## FLA10, Kinesin-like protein FLA10, Chlamydomonas reinhardtii [P46869]

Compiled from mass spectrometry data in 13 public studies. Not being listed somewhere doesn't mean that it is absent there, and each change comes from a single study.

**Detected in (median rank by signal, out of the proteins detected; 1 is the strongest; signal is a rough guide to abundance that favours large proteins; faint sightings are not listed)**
cultured cells: rank 1300 of 2900 (12 studies, middle half 1200 to 1700)

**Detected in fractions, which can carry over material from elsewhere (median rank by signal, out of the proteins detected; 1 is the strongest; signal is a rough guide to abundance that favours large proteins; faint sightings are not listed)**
cultured cells, extracellular vesicles: rank 230 of 1400 (1 study)

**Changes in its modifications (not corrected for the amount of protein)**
S401 phosphorylation (P46869): PetD ΔN vs wild type [Chlamydomonas reinhardtii cells]: 6.5x higher (n=4)